# ILF2, Interleukin enhancer binding factor 2 in Oryctolagus cuniculus

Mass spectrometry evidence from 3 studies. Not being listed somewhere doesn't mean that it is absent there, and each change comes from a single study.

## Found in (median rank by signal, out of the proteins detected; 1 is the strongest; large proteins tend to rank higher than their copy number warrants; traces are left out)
• liver: rank 200 of 1100 (1 study)
• liver (Oryctolagus cuniculus with Rabbit haemorrhagic disease virus): rank 230 of 1200 (1 study)
• heart left ventricle: rank 450 of 4300 (1 study)

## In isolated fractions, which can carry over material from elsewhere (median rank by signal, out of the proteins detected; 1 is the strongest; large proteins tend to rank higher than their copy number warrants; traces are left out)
• brain, extracellular vesicles: rank 96 of 1600 (1 study)